## THO complex subunit 1 (Thoc1) in Rattus norvegicus [Q6TUH4]

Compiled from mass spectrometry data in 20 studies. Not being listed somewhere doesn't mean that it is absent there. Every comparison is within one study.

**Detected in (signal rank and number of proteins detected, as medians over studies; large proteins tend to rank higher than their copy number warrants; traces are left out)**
  R28 cells; #1000 of 4200 (1 study)
  bone marrow mesenchymal stromal cells; #2000 of 7300 (1 study)
  INS-1E cells; #2900 of 10000 (1 study)
  thymus; #1800 of 3800 (1 study)
  INS-1 cells; #2200 of 5000 (1 study)
  prostate; #2000 of 3900 (1 study)
  NR8383 cells; #2700 of 6000 (1 study)
  atrial cardiomyocytes; #2300 of 4400 (1 study)
  INS-1 832/13 cells; #2000 of 3200 (1 study)
  glomerulus; #3200 of 6200 (1 study)
  astrocytes; #2500 of 3700 (1 study)
  kidney; #3700 of 7600 (2 studies, 2600 to 4700)
  heart; #3600 of 6700 (1 study)
  cardiomyocytes; #3300 of 5500 (1 study)
  lung; #3300 of 5100 (1 study)
  kidney tubules; #3800 of 5900 (1 study)
  testis; #3600 of 5600 (1 study)
  neurointermediate lobe of pituitary; #4300 of 7400 (2 studies, 3600 to 4900)
  heart primordium; #4300 of 7200 (1 study)
  primitive heart tube; #4700 of 7100 (1 study)

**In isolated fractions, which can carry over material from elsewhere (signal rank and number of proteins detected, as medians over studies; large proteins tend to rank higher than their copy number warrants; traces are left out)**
  INS-1E cells, membranes; #1200 of 9300 (1 study)
  INS-1E cells, nucleus; #2500 of 9300 (1 study)

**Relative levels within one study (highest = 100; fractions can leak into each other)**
  fractions of INS-1E cells: membranes 100, nucleus 38, whole 28, cytoplasm 3

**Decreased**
  membrane-enriched fraction of rat L6 myoblast cell line differentiated into myotubes; 3 days of differentiation vs undifferentiated myoblasts: 1.4x (n=3)
  membrane-enriched fraction of rat L6 myoblast cell line differentiated into myotubes; 7-day myotubes vs undifferentiated myoblasts: 1.6x (n=3)

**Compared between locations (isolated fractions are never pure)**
  Rattus norvegicus INS-1E cells; cytoplasm vs total lysate: 11x lower (n=3)
  Rattus norvegicus INS-1E cells; membrane fraction vs total lysate: 2.6x higher (n=3)